DNA polymerase epsilon subunit C (DPB3) in Saccharomyces cerevisiae

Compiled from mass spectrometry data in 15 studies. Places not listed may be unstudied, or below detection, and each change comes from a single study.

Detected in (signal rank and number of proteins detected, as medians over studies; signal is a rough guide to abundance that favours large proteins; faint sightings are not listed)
  cultured cells [no. 2100 of 4000 (11 studies, middle half 1900 to 2500)]

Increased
  PAN3 deletion vs wild type [Saccharomyces cerevisiae cells]: 1.6x (n=4)

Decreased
  nitrogen limitation (C/N 30) vs carbon limitation [Saccharomyces cerevisiae chemostat cultures at dilution rate 0.2 per hour]: 1.4x (n=2)
  nitrogen limitation (C/N 50) vs carbon limitation [Saccharomyces cerevisiae chemostat cultures at dilution rate 0.2 per hour]: 1.6x (n=2)

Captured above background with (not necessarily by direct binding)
  GFP-Psf2 pull-down vs untagged control, S phase [anti-GFP pull-downs from Saccharomyces cerevisiae cells]: quantified only in S phase GFP-Psf2 (n=3)

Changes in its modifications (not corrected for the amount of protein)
  S186 phosphorylation (P27344): 8 days of starvation vs exponential growth, both untreated [Saccharomyces cerevisiae cells grown in SD medium]: 8.4x lower (n=3)
  S186 and/or S189 phosphorylation (P27344): starvation vs exponential growth [Saccharomyces cerevisiae BY4741 cells]: 7.8x lower (n=2)
  S188 phosphorylation (P27344): 8 days of starvation vs exponential growth, both untreated [Saccharomyces cerevisiae cells grown in SD medium]: 5.6x higher (n=3)
  S189 phosphorylation (P27344): 8 days of starvation vs exponential growth, both untreated [Saccharomyces cerevisiae cells grown in SD medium]: 4.9x lower (n=3)
  S189 phosphorylation (P27344): heat shock vs exponential growth, both untreated [Saccharomyces cerevisiae cells grown in SD medium]: 1.9x higher (n=3)